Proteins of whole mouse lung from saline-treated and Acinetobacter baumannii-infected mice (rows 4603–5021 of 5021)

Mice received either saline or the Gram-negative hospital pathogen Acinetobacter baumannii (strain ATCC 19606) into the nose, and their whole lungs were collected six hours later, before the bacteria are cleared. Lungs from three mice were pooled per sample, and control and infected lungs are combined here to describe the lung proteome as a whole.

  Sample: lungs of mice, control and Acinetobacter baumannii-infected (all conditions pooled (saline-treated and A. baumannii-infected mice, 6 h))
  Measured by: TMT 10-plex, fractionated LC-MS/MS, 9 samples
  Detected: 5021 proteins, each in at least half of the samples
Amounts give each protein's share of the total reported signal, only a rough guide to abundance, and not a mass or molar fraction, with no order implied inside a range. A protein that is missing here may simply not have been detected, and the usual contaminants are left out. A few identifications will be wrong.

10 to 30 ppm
gene	accession	protein
1810009A15Rik	Q9D937	Uncharacterized protein C11orf98 homolog
A430005L14Rik	Q80WR5	UPF0688 protein C1orf174 homolog
Aamp	Q8K2C1	Aamp protein
Aars2	Q14CH7	Alanine--tRNA ligase, mitochondrial
Acad10	Q8K370	Acyl-CoA dehydrogenase family member 10
Acot2	Q9QYR9	Acyl-coenzyme A thioesterase 2, mitochondrial
Actb	O89054	Cytoskeletal beta-actin
Afg1l	Q3V384	AFG1-like ATPase
Afg2a	Q3UMC0	ATPase family gene 2 protein homolog A
Agt	P11859	Angiotensinogen
Akap1	O08715	A-kinase anchor protein 1, mitochondrial
Akr1b7	P21300	Aldo-keto reductase family 1 member B7
Aldob	Q91Y97	Fructose-bisphosphate aldolase B
Apc	Q61315	Adenomatous polyposis coli protein
Araf	P04627	Serine/threonine-protein kinase A-Raf
Arhgap27	A2AB59	Rho GTPase-activating protein 27
Arhgef10	Q8C033	Rho guanine nucleotide exchange factor 10
Arl6ip6	Q8BH07	ADP-ribosylation factor-like protein 6-interacting protein 6
Atp11b	Q6DFW5	Phospholipid-transporting ATPase IF
Atp5mk	Q78IK2	ATP synthase F(0) complex subunit k, mitochondrial
B4galnt1	Q09200	Beta-1,4 N-acetylgalactosaminyltransferase 1
Bak1	O08734	Bcl-2 homologous antagonist/killer
Bcar3	Q9QZK2	Breast cancer anti-estrogen resistance protein 3 homolog
Bcl2l1	Q64373	Bcl-2-like protein 1
Bloc1s1	O55102	Biogenesis of lysosome-related organelles complex 1 subunit 1
Bloc1s5	Q8R015	Biogenesis of lysosome-related organelles complex 1 subunit 5
Bnip1	Q6QD59	Vesicle transport protein SEC20
Bop1	P97452	Ribosome biogenesis protein BOP1
Bpnt2	Q80V26	Golgi-resident adenosine 3',5'-bisphosphate 3'-phosphatase
Brd1	G5E8P1	Bromodomain-containing protein 1
C030006K11Rik	Q8VE95	UPF0598 protein C8orf82 homolog
Cabin1	Q3TDW4	Calcineurin binding protein 1, isoform CRA_c
Camkk2	Q8C078	Calcium/calmodulin-dependent protein kinase kinase 2
Casc3	Q8K3W3	Protein CASC3
Casp1	P29452	Caspase-1
Casp7	P97864	Caspase-7
Cass4	Q08EC4	Cas scaffolding protein family member 4
Casz1	Q9CWL2	Zinc finger protein castor homolog 1
Ccdc171	E9Q1U1	Coiled-coil domain-containing protein 171
Ccdc50	Q810U5	Coiled-coil domain-containing protein 50
Ccdc68	Q8BVC4	Coiled-coil domain-containing protein 68
Ccl21a/Ccl21c/Ccl21b	P84444	C-C motif chemokine 21a
Cd81	P35762	CD81 antigen
Cdkl5	Q3UTQ8	Cyclin-dependent kinase-like 5
Cep128	Q8BI22	Centrosomal protein of 128 kDa
Cep250	Q60952	Centrosome-associated protein CEP250
Ces2e	Q8BK48	Pyrethroid hydrolase Ces2e
Cfap418	Q3UJP5	Cilia- and flagella-associated protein 418
Cfp	P11680	Properdin
Chd6	A3KFM7	Chromodomain-helicase-DNA-binding protein 6
Chm/Chml	Q9QXG2	Rab proteins geranylgeranyltransferase component A 1
Ciao1	Q99KN2	Probable cytosolic iron-sulfur protein assembly protein CIAO1
Clec16a	Q80U30	Protein CLEC16A
Cln5	Q3UMW8	Bis(monoacylglycero)phosphate synthase CLN5
Cmtm4	Q8CJ61	CKLF-like MARVEL transmembrane domain-containing protein 4
Cnpy4	Q8BQ47	Protein canopy homolog 4
Cntrl	A2AL36	Centriolin
Cog1	Q9Z160	Conserved oligomeric Golgi complex subunit 1
Col16a1	Q8BLX7	Collagen alpha-1(XVI) chain
Col4a6	Q9ESQ1	Type IV collagen alpha 6 chain
Col5a2	Q3U962	Collagen alpha-2(V) chain
Coq3	Q8BMS4	Ubiquinone biosynthesis O-methyltransferase, mitochondrial
Cox17	P56394	Cytochrome c oxidase copper chaperone
Cpsf4	Q8BQZ5	Cleavage and polyadenylation specificity factor subunit 4
Crb3	Q8QZT4	Protein crumbs homolog 3
Crtc3	Q91X84	CREB-regulated transcription coactivator 3
Ctc1	Q5SUQ9	CST complex subunit CTC1
Ctse	P70269	Cathepsin E
Custos	Q3UY34	Protein CUSTOS
Cwc15	Q9JHS9	Spliceosome-associated protein CWC15 homolog
Cyb5r4	Q3TDX8	Cytochrome b5 reductase 4
Cygb	Q9CX80	Cytoglobin
Cyp4v2	Q9DBW0	Cytochrome P450 4V2
Dap3	Q9ER88	Small ribosomal subunit protein mS29
Ddhd2	Q80Y98	Triacylglycerol hydrolase DDHD2
Ddrgk1	Q80WW9	DDRGK domain-containing protein 1
Ddx39a	Q8VDW0	ATP-dependent RNA helicase DDX39A
Ddx47	Q9CWX9	Probable ATP-dependent RNA helicase DDX47
Dennd10	Q9D8N2	DENN domain-containing protein 10
Dennd1a	Q8K382	DENN domain-containing protein 1A
Dennd2a/Dennd2d/Dennd2c	Q8C4S8	DENN domain-containing protein 2A
Denr	Q9CQJ6	Density-regulated protein
Dmap1	Q9JI44	DNA methyltransferase 1-associated protein 1
Dnajb12	Q9QYI4	DnaJ homolog subfamily B member 12
Dok2	O70469	Docking protein 2
Dpm3	Q9D1Q4	Dolichol-phosphate mannosyltransferase subunit 3
Dtymk	P97930	Thymidylate kinase
Dvl3/Dvl2/Dvl1	Q61062	Segment polarity protein dishevelled homolog DVL-3
Ebna1bp2	Q9D903	Probable rRNA-processing protein EBP2
Ehbp1l1	Q99MS7	EH domain-binding protein 1-like protein 1
Eif2ak2	Q03963	Interferon-induced, double-stranded RNA-activated protein kinase
Eif3k	Q9DBZ5	Eukaryotic translation initiation factor 3 subunit K
Elp4	Q9ER73	Elongator complex protein 4
Emilin2	Q8K482	EMILIN-2
Engase	Q8BX80	Cytosolic endo-beta-N-acetylglucosaminidase
Eny2	Q9JIX0	Transcription and mRNA export factor ENY2
Exoc3l4	Q6DIA2	Exocyst complex component 3-like protein 4
Exosc1	Q9DAA6	Exosome complex component CSL4
F8a1	Q00558	40-kDa huntingtin-associated protein
Fam89b	Q9QUI1	Leucine repeat adapter protein 25
Fbxo30	Q8BJL1	F-box only protein 30
Fchsd2	Q3USJ8	F-BAR and double SH3 domains protein 2
Fgd2	Q8BY35	FYVE, RhoGEF and PH domain-containing protein 2
Fgl2	P12804	Fibroleukin
Fras1	Q80T14	Extracellular matrix organizing protein FRAS1
Frmpd1	A2AKB4	FERM and PDZ domain-containing protein 1
Fto	Q8BGW1	Alpha-ketoglutarate-dependent dioxygenase FTO
Galc	P54818	Galactocerebrosidase
Gca	Q8VC88	Grancalcin
Gja1	P23242	Gap junction alpha-1 protein
Gng10	Q9CXP8	Guanine nucleotide-binding protein G(I)/G(S)/G(O) subunit gamma-10
Gpihbp1	Q9D1N2	Glycosylphosphatidylinositol-anchored high density lipoprotein-binding protein 1
Gpkow	Q56A08	G-patch domain and KOW motifs-containing protein
Gpr107	Q8BUV8	Protein GPR107
Gpx2	Q9JHC0	Glutathione peroxidase 2
Gramd4	Q8CB44	GRAM domain-containing protein 4
Grap2	O89100	GRB2-related adaptor protein 2
Grwd1	Q810D6	Glutamate-rich WD repeat-containing protein 1
Gstm4	Q8R5I6	Glutathione S-transferase Mu 4
Gstt3	Q99L20	Glutathione S-transferase theta-3
Gtf2a1	Q99PM3	Transcription initiation factor IIA subunit 1
Gtf3c4	Q8BMQ2	General transcription factor 3C polypeptide 4
Hax1	O35387	HCLS1-associated protein X-1
Hspb6	Q5EBG6	Heat shock protein beta-6
Ifngr1	P15261	Interferon gamma receptor 1
Ikzf1/Ikzf2	Q03267	DNA-binding protein Ikaros
Inpp4a	Q3UEQ1	Inositol polyphosphate-4-phosphatase type I A
Inpp5k	Q8C5L6	Inositol polyphosphate 5-phosphatase K
Ints4	Q8CIM8	Integrator complex subunit 4
Irgq	Q8VIM9	Immunity-related GTPase family Q protein
Kctd7	Q8BJK1	BTB/POZ domain-containing protein KCTD7
Kiaa0513	Q8R0A7	Uncharacterized protein KIAA0513
Kif16b	B1AVY7	Kinesin-like protein KIF16B
Kif1b/Kif1a	Q60575	Kinesin-like protein KIF1B
Kifc3	O35231	Kinesin-like protein KIFC3
Kyat1	Q8BTY1	Kynurenine--oxoglutarate transaminase 1
Lama1	P19137	Laminin subunit alpha-1
Ldah	Q8BVA5	Lipid droplet-associated hydrolase
Lemd3	Q9WU40	Inner nuclear membrane protein Man1
Limk2	O54785	LIM domain kinase 2
Lonp2	Q9DBN5	Lon protease homolog 2, peroxisomal
Lrch4	Q921G6	Leucine-rich repeat and calponin homology domain-containing protein 4
Lrmda	Q9D9B4	Leucine-rich melanocyte differentiation-associated protein
Lsm2	O35900	U6 snRNA-associated Sm-like protein LSm2
Lsr	Q99KG5	Lipolysis-stimulated lipoprotein receptor
Lurap1l	Q8K2P1	Leucine rich adaptor protein 1-like
Lyz2	P08905	Lysozyme C-2
Mal2	Q8BI08	Protein MAL2
Man2b2	O54782	Epididymis-specific alpha-mannosidase
Map2k3	O09110	Dual specificity mitogen-activated protein kinase kinase 3
Map3k11	Q80XI6	Mitogen-activated protein kinase kinase kinase 11
Map4k2	Q61161	Mitogen-activated protein kinase kinase kinase kinase 2
Mapda	Q80SY6	N6-Methyl-AMP deaminase
Mapk8ip3	Q9ESN9	C-Jun-amino-terminal kinase-interacting protein 3
Mapkapk3	Q3UMW7	MAP kinase-activated protein kinase 3
Marveld1	Q7TQJ1	MARVEL domain-containing protein 1
Maz	P56671	Myc-associated zinc finger protein
Mcat	Q8R3F5	Malonyl-CoA-acyl carrier protein transacylase, mitochondrial
Mcemp1	Q9D8U6	Mast cell-expressed membrane protein 1
Mcm7	Q61881	DNA replication licensing factor MCM7
Mfsd10	Q9D2V8	Major facilitator superfamily domain-containing protein 10
Mfsd6	D3Z183	Major facilitator superfamily domain-containing protein 6
Mical3	Q8CJ19	[F-actin]-monooxygenase MICAL3
Mid2/Mid1	Q9QUS6	Probable E3 ubiquitin-protein ligase MID2
Mipep	A6H611	Mitochondrial intermediate peptidase
Mki67	E9PVX6	Proliferation marker protein Ki-67
Mms19	Q9D071	MMS19 nucleotide excision repair protein homolog
Mrpl2	Q9D773	Large ribosomal subunit protein uL2m
Mrpl49	Q9CQ40	Large ribosomal subunit protein mL49
Mrpl58	Q8R035	Large ribosomal subunit protein mL62
Mrps26	Q80ZS3	Small ribosomal subunit protein mS26
Mrps9	Q9D7N3	Small ribosomal subunit protein uS9m
Msh6	P54276	DNA mismatch repair protein Msh6
Muc4	Q8JZM8	Mucin-4
Mvk	Q9R008	Mevalonate kinase
Mybpc3	O70468	Myosin-binding protein C, cardiac-type
Myct1	Q8R411	Myc target protein 1
Ndnf	Q8C119	Protein NDNF
Ndufb6	Q3UIU2	NADH dehydrogenase [ubiquinone] 1 beta subcomplex subunit 6
Nedd9/Bcar1	O35177	Enhancer of filamentation 1
Nhsl1	Q8CAF4	NHS-like protein 1
Nle1	Q8VEJ4	Notchless protein homolog 1
Nop2	Q922K7	28S rRNA (cytosine-C(5))-methyltransferase
Notch1	Q01705	Neurogenic locus notch homolog protein 1
Npm3	Q9CPP0	Nucleoplasmin-3
Nsmce1	Q9D720	Non-structural maintenance of chromosomes element 1 homolog
Ociad1	Q9CRD0	OCIA domain-containing protein 1
Odf2	A3KGV1	Outer dense fiber protein 2
Os9	Q8K2C7	Protein OS-9
Otud1	Q9CUB6	OTU domain-containing protein 1
Pafah2	Q8VDG7	Platelet-activating factor acetylhydrolase 2, cytoplasmic
Paox	Q8C0L6	Peroxisomal N(1)-acetyl-spermine/spermidine oxidase
Parp12	Q8BZ20	Protein mono-ADP-ribosyltransferase PARP12
Pars2	Q8CFI5	Probable proline--tRNA ligase, mitochondrial
Pcbd1	P61458	Pterin-4-alpha-carbinolamine dehydratase
Pcolce	Q61398	Procollagen C-endopeptidase enhancer 1
Pde4dip	Q80YT7	Myomegalin
Pdzd11	Q9CZG9	PDZ domain-containing protein 11
Pecr	Q99MZ7	Peroxisomal trans-2-enoyl-CoA reductase
Per1	O35973	Period circadian protein homolog 1
Pex5	O09012	Peroxisomal targeting signal 1 receptor
Phax	Q9JJT9	Phosphorylated adapter RNA export protein
Pid1	Q3UBG2	PTB-containing, cubilin and LRP1-interacting protein
Pigk	Q9CXY9	GPI-anchor transamidase
Pign	Q9R1S3	GPI ethanolamine phosphate transferase 1
Pik3cd	O35904	Phosphatidylinositol 4,5-bisphosphate 3-kinase catalytic subunit delta isoform
Pik3r2	O08908	Phosphatidylinositol 3-kinase regulatory subunit beta
Pirb	P97484	Paired immunoglobulin-like receptor B
Plekhd1	B2RPU2	Pleckstrin homology domain-containing family D member 1
Plekhm1	Q7TSI1	Pleckstrin homology domain-containing family M member 1
Plin2	P43883	Perilipin-2
Plscr2	Q9DCW2	Phospholipid scramblase 2
Pnpo	Q91XF0	Pyridoxine-5'-phosphate oxidase
Poglut2	Q9JHP7	Protein O-glucosyltransferase 2
Polr2c	P97760	DNA-directed RNA polymerase II subunit RPB3
Polr2g	P62488	DNA-directed RNA polymerase II subunit RPB7
Pon2	Q62086	Serum paraoxonase/arylesterase 2
Ppan	Q91YU8	Suppressor of SWI4 1 homolog
Ppil4	Q9CXG3	Peptidyl-prolyl cis-trans isomerase-like 4
Ppm1h	Q3UYC0	Protein phosphatase 1H
Ppp4c	P97470	Serine/threonine-protein phosphatase 4 catalytic subunit
Ppp6r2	Q8R3Q2	Serine/threonine-protein phosphatase 6 regulatory subunit 2
Praf2	Q9JIG8	PRA1 family protein 2
Prkd1	Q62101	Serine/threonine-protein kinase D1
Prnp	P04925	Major prion protein
Psd4	Q8BLR5	PH and SEC7 domain-containing protein 4
Ptar1	A0A494B9V8	Protein prenyltransferase alpha subunit repeat-containing 1
Ptges2	Q8BWM0	Prostaglandin E synthase 2
Ptpmt1	Q66GT5	Phosphatidylglycerophosphatase and protein-tyrosine phosphatase 1
Ptpn7	Q8BUM3	Tyrosine-protein phosphatase non-receptor type 7
Ptpn9	O35239	Tyrosine-protein phosphatase non-receptor type 9
R3hcc1	Q8BSI6	R3H and coiled-coil domain-containing protein 1
Rab9a	Q9R0M6	Ras-related protein Rab-9A
Ramp2	Q9WUP0	Receptor activity-modifying protein 2
Ranbp10	Q6VN19	Ran-binding protein 10
Rasal3	Q8C2K5	RAS protein activator like-3
Rbbp7	Q60973	Histone-binding protein RBBP7
Rbks	Q8R1Q9	Ribokinase
Rbm15b	Q6PHZ5	Putative RNA-binding protein 15B
Rbm5	Q91YE7	RNA-binding protein 5
Rbsn	Q80Y56	Rabenosyn-5
Rcor3	Q6PGA0	REST corepressor 3
Rell1	Q8K2J7	RELT-like protein 1
Rer1	Q9CQU3	Protein RER1
Rfc1	P35601	Replication factor C subunit 1
Rfk	Q8CFV9	Riboflavin kinase
Rgl2	Q61193	Ral guanine nucleotide dissociation stimulator-like 2
Rhoj	Q9ER71	Rho-related GTP-binding protein RhoJ
Rnaseh2a	Q9CWY8	Ribonuclease H2 subunit A
Rnf181	Q9CY62	E3 ubiquitin-protein ligase RNF181
Rnf31	Q924T7	E3 ubiquitin-protein ligase RNF31
Rpa2	Q62193	Replication protein A 32 kDa subunit
Rpl22l1	Q9D7S7	Ribosomal protein eL22-like 1
Rpp30	O88796	Ribonuclease P protein subunit p30
Rps26	P62855	Small ribosomal subunit protein eS26
S1pr1	O08530	Sphingosine 1-phosphate receptor 1
Samd4b	Q80XS6	Protein Smaug homolog 2
Sash3	Q8K352	SAM and SH3 domain-containing protein 3
Sbf2	E9PXF8	Myotubularin-related protein 13
Scaper	B2RXS3	Scaper protein
Scfd2	Q8BTY8	Sec1 family domain-containing protein 2
Sclt1	G5E861	Sodium channel and clathrin linker 1
Scrn3	Q3TMH2	Secernin-3
Sec11c	Q9D8V7	Signal peptidase complex catalytic subunit SEC11C
Selenop	P70274	Selenoprotein P
Sema3g	Q4LFA9	Semaphorin-3G
Serf2	P84102	Small EDRK-rich factor 2
Sh3d19	Q91X43	SH3 domain-containing protein 19
Shoc2	O88520	Leucine-rich repeat protein SHOC-2
Siglec1	Q62230	Sialoadhesin
Slc25a16	Q8C0K5	Solute carrier family 25 member 16
Slc25a22/Slc25a18	Q9D6M3	Mitochondrial glutamate carrier 1
Slc43a1	Q8BSM7	Large neutral amino acids transporter small subunit 3
Slc6a6	O35316	Sodium- and chloride-dependent taurine transporter
Slc8a1	Q27PY9	Sodium/calcium exchanger 1
Slco4c1	Q8BGD4	Solute carrier organic anion transporter family member 4C1
Smad2	Q62432	Mothers against decapentaplegic homolog 2
Smap2	Q7TN29	Stromal membrane-associated protein 2
Smpd2	O70572	Sphingomyelin phosphodiesterase 2
Snap47	Q8R570	Synaptosomal-associated protein 47
Snrk	Q8VDU5	SNF-related serine/threonine-protein kinase
Snrpf	P62307	Small nuclear ribonucleoprotein F
Snx25	Q3ZT31	Sorting nexin-25
Sowahc	Q8C0J6	Ankyrin repeat domain-containing protein SOWAHC
Sp1	O89090	Transcription factor Sp1
Sp110	Q8BVK9	Sp110 nuclear body protein
Spata6l	B2RV46	Spermatogenesis associated 6-like protein
Spats2l	Q91WJ7	SPATS2-like protein
Spen	Q62504	Msx2-interacting protein
Sphk1	Q8CI15	Sphingosine kinase 1
Spice1	Q8C804	Spindle and centriole-associated protein 1
Spout1	Q3UHX9	28S rRNA (uridine-N(3))-methyltransferase
Stard5	Q9EPQ7	StAR-related lipid transfer protein 5
Stard8	Q8K031	StAR-related lipid transfer protein 8
Stim2	P83093	Stromal interaction molecule 2
Ston2	Q8BZ60	Stonin-2
Strip1	Q8C079	Striatin-interacting protein 1
Sugp1	Q8CH02	SURP and G-patch domain-containing protein 1
Svep1	A2AVA0	Sushi, von Willebrand factor type A, EGF and pentraxin domain-containing protein 1
Swi5	A2AN40	DNA repair protein SWI5 homolog
Taf1	Q80UV9	Transcription initiation factor TFIID subunit 1
Taf5	Q8C092	Transcription initiation factor TFIID subunit 5
Tbl1x	Q9QXE7	F-box-like/WD repeat-containing protein TBL1X
Tbx3	P70324	T-box transcription factor TBX3
Tcaf2	Q921K8	TRPM8 channel-associated factor 2
Terf2	O35144	Telomeric repeat-binding factor 2
Tmem119	Q8R138	Transmembrane protein 119
Tmem245	B1AZA5	Transmembrane protein 245
Tnfaip8l2	Q9D8Y7	Tumor necrosis factor alpha-induced protein 8-like protein 2
Tor3a	Q9ER38	Torsin-3A
Tpk1	Q9R0M5	Thiamine pyrophosphokinase 1
Trappc5	Q9CQA1	Trafficking protein particle complex subunit 5
Trappc9	Q3U0M1	Trafficking protein particle complex subunit 9
Trim26	Q99PN3	Tripartite motif-containing protein 26
Tsc2	Q61037	Tuberin
Ttc28	Q80XJ3	Tetratricopeptide repeat protein 28
Ubap1	Q8BH48	Ubiquitin-associated protein 1
Ube2f/Ube2fb	Q9CY34	NEDD8-conjugating enzyme UBE2F
Ubr2	Q6WKZ8	E3 ubiquitin-protein ligase UBR2
Ubxn4	Q8VCH8	UBX domain-containing protein 4
Uchl1	Q9R0P9	Ubiquitin carboxyl-terminal hydrolase isozyme L1
Use1	Q9CQ56	Vesicle transport protein USE1
Utp15	Q8C7V3	U3 small nucleolar RNA-associated protein 15 homolog
Vegfa	Q00731	Vascular endothelial growth factor A, long form
Vps37b	Q8R0J7	Vacuolar protein sorting-associated protein 37B
Vps39	Q8R5L3	Vam6/Vps39-like protein
Vrk3	Q8K3G5	Serine/threonine-protein kinase VRK3
Wdr18	Q4VBE8	WD repeat-containing protein 18
Wdr77	Q99J09	Methylosome protein WDR77
Wiz	O88286	Protein Wiz
Wnt2/Wnt2b	P21552	Protein Wnt-2
Wtip	Q7TQJ8	Wilms tumor protein 1-interacting protein
Xiap	Q60989	E3 ubiquitin-protein ligase XIAP
Xrcc5	P27641	X-ray repair cross-complementing protein 5
Ybx1	P62960	Y-box-binding protein 1
Zbtb20	Q8K0L9	Zinc finger and BTB domain-containing protein 20
Zfand2b	Q91X58	AN1-type zinc finger protein 2B
Znf652	Q5DU09	Zinc finger protein 652
Znf787	Q8BIF9	Zinc finger protein 787
Znf830	Q8R1N0	Zinc finger protein 830

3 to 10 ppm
gene	accession	name
Aasdhppt	Q9CQF6	L-aminoadipate-semialdehyde dehydrogenase-phosphopantetheinyl transferase
Adcy9	P51830	Adenylate cyclase type 9
Agpat1	O35083	1-acyl-sn-glycerol-3-phosphate acyltransferase alpha
Ankrd33b	Q3U0L2	Ankyrin repeat domain-containing protein 33B
Ankzf1	Q80UU1	tRNA endonuclease ANKZF1
Arvcf	P98203	Splicing regulator ARVCF
Ascc1	Q9D8Z1	Activating signal cointegrator 1 complex subunit 1
Ccdc102a	Q3TMW1	Coiled-coil domain-containing protein 102A
Ccl6	P27784	C-C motif chemokine 6
Cd55	Q61475	Complement decay-accelerating factor, GPI-anchored
Chdh	Q8BJ64	Choline dehydrogenase, mitochondrial
Cnot9	Q9JKY0	CCR4-NOT transcription complex subunit 9
Commd2	Q8BXC6	COMM domain-containing protein 2
Coq6	Q8R1S0	Ubiquinone biosynthesis monooxygenase COQ6, mitochondrial
Ctif	Q6PEE2	CBP80/20-dependent translation initiation factor
Dcaf11	Q91VU6	DDB1- and CUL4-associated factor 11
Deptor	Q570Y9	DEP domain-containing mTOR-interacting protein
Dnah3	Q8BW94	Dynein axonemal heavy chain 3
Dstyk	Q6XUX1	Dual serine/threonine and tyrosine protein kinase
Epha4	Q03137	Ephrin type-A receptor 4
Exosc4	Q921I9	Exosome complex component RRP41
Fam83h	Q148V8	Protein FAM83H
Fut11	Q8BHC9	GDP-fucose protein O-fucosyltransferase 4
Gadd45gip1	Q9CR59	Large ribosomal subunit protein mL64
Gatad2a	Q8CHY6	Transcriptional repressor p66 alpha
Gba1	P17439	Lysosomal acid glucosylceramidase
Glb1l	Q8VC60	Beta-galactosidase-1-like protein
Gosr2	O35166	Golgi SNAP receptor complex member 2
Gp5	O08742	Platelet glycoprotein V
Gtf3c2	Q8BL74	General transcription factor 3C polypeptide 2
Hus1	Q8BQY8	Checkpoint protein HUS1
Ifrd1	P19182	Interferon-related developmental regulator 1
Kat7	Q5SVQ0	Histone acetyltransferase KAT7
Ltv1	Q6NSQ7	Protein LTV1 homolog
Maea	Q4VC33	E3 ubiquitin-protein transferase MAEA
Men1	O88559	Menin
Mrps6	P58064	Small ribosomal subunit protein bS6m
Mtmr1	Q9Z2C4	Phosphatidylinositol-3-phosphate phosphatase MTMR1
Nkx2-1	P50220	Homeobox protein Nkx-2.1
Nod1	Q8BHB0	Nucleotide-binding oligomerization domain-containing protein 1
Nol11	Q8BJW5	Nucleolar protein 11
Notch2	O35516	Neurogenic locus notch homolog protein 2
Ogfod3	Q9D136	2-oxoglutarate and iron-dependent oxygenase domain-containing protein 3
Osbpl3	Q9DBS9	Oxysterol-binding protein-related protein 3
Pdcd11	Q6NS46	Protein RRP5 homolog
Pelp1	Q9DBD5	Proline-, glutamic acid- and leucine-rich protein 1
Pld2	P97813	Phospholipase D2
Polr1c	P52432	DNA-directed RNA polymerases I and III subunit RPAC1
Ppp2r3a	Q8BM38	EF-hand domain-containing protein
Ptpn14	Q62130	Tyrosine-protein phosphatase non-receptor type 14
Q3TQI7	Q3TQI7	Splicing factor C9orf78 homolog
Rprd2	Q6NXI6	Regulation of nuclear pre-mRNA domain-containing protein 2
S100a1	P56565	Protein S100-A1
Sdcbp	O08992	Syntenin-1
Septin6	Q9R1T4	Septin-6
Shroom4	Q1W617	Protein Shroom4
Slc4a2	P13808	Anion exchange protein 2
Spats2	Q8K1N4	Spermatogenesis-associated serine-rich protein 2
Srp14	P16254	Signal recognition particle 14 kDa protein
Stxbp5	Q8K400	Syntaxin-binding protein 5
Tmem120a	Q8C1E7	Transmembrane protein 120A
Tmem176a	Q9DCS1	Transmembrane protein 176A
Tmppe	D3Z286	Transmembrane protein with metallophosphoesterase domain
Trabd	Q99JY4	TraB domain-containing protein
Ttc7a	Q8BGB2	Tetratricopeptide repeat protein 7A
Ubr7	Q8BU04	Putative E3 ubiquitin-protein ligase UBR7
Usp40	Q8BWR4	Ubiquitin carboxyl-terminal hydrolase 40
Wwox	Q91WL8	WW domain-containing oxidoreductase
Xpnpep3	B7ZMP1	Xaa-Pro aminopeptidase 3
Ypel5	P62700	Protein yippee-like 5
Ythdf1	P59326	YTH domain-containing family protein 1
Zfp36l1	P23950	mRNA decay activator protein ZFP36L1
Zfp37	P17141	Zinc finger protein 37

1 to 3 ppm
gene name	accession	protein
Cul7	Q8VE73	Cullin-7
Phf8	Q80TJ7	Histone lysine demethylase PHF8
Pip4p1	Q3TWL2	Type 1 phosphatidylinositol 4,5-bisphosphate 4-phosphatase
Rtn4ip1	Q924D0	NAD(P)H oxidoreductase RTN4IP1, mitochondrial
Tmem135	Q9CYV5	Transmembrane protein 135

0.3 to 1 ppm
gene name	accession	protein name
Reep6	Q9JM62	Receptor expression-enhancing protein 6